== RNA-binding protein 20 (Rbm20), Mus musculus ==

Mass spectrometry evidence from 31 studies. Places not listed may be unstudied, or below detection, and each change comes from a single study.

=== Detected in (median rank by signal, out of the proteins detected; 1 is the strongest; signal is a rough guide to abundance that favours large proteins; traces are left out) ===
- skeletal muscle — no. 2500 of 7500 (2 studies, 2100 to 2800)
- B16-F10 cells — no. 2700 of 7400 (1 study)
- left atrium — no. 2700 of 5300 (2 studies, 2500 to 2900)
- heart left ventricle — no. 2700 of 5000 (3 studies, 1400 to 3000)
- heart — no. 2600 of 4200 (11 studies, middle half 2000 to 3000)
- left ventricle — no. 2800 of 4900 (4 studies, 2700 to 3200)
- right atrium — no. 3000 of 5500 (2 studies, 2500 to 3400)
- right ventricle — no. 2900 of 4900 (3 studies)
- gonadal white adipocytes — no. 3700 of 7600 (1 study)
- cortical GFP-negative cells — no. 3000 of 4700 (1 study)
- cardiac outflow tract — no. 3900 of 6200 (1 study)
- muscle stem cells — no. 4400 of 6900 (1 study)
- embryonic fibroblasts — no. 5100 of 7700 (1 study)
- ML-1 cells — no. 4900 of 7000 (1 study)

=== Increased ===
- Lsd1 knockout vs wild type [mouse CCE embryonic stem cells]: 2.3-fold (n=4)
- medium from Atg7 knockout adipocytes vs medium from wild type adipocytes, both on high-fat diet [medium conditioned for 24 h by gonadal white adipose tissue adipocytes from high-fat-diet-fed mice]: 1.9-fold (n=4)
- AAV wild-type Rbm20 vs PBS, in wild-type mice [hearts of mice]: 1.5-fold (n=4)
- Rbm20-R636Q homozygous (DCM) vs wild type, both given PBS [hearts of mice]: 1.4-fold (n=4)
- Rbm20 P635L knock-in vs wild type [NP-40 soluble fraction of left ventricles of 14-17 week old mice]: 1.6-fold (n=6)
- Rbm20 R636Q knock-in vs wild type [NP-40 soluble fraction of left ventricles of 14-17 week old mice]: 1.8-fold (n=6)

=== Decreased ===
- wild-type LSD1 rescue vs Lsd1 knockout [mouse CCE embryonic stem cells]: 2.6-fold (n=4)
- catalytic-mutant LSD1 (A540E/K662A) rescue vs Lsd1 knockout [mouse CCE embryonic stem cells]: 3.2-fold (n=4)
- heterozygous Chchd10 mutant knock-in vs wild type [heart tissue of mice]: 1.4-fold (n=4)
- Rbm20 knockout vs wild type [NP-40 soluble fraction of left ventricles of 14-17 week old mice]: 1.9-fold (n=4)
- Pkp2 conditional knockout vs control [right ventricle of mice]: 1.3-fold (n=5)

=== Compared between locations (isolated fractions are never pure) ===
- GFP-positive interneurons vs GFP-negative cells, both sham [Mus musculus]: 2.1-fold higher (n=6)
- right atrium vs right ventricle [heart tissue of mice]: 1.5-fold higher (n=3)

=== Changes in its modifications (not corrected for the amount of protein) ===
- S1026 phosphorylation (Q3UQS8): ErbB2 knock-in with ERRα knockout vs wild type [hearts of 15-week-old male FVB mice]: quantified only in KI:KO (n=5)
- S1065 phosphorylation (Q3UQS8): dexamethasone vs untreated, both unstimulated [mouse 3T3-L1 adipocytes differentiated in culture]: 1.5-fold higher (n=4)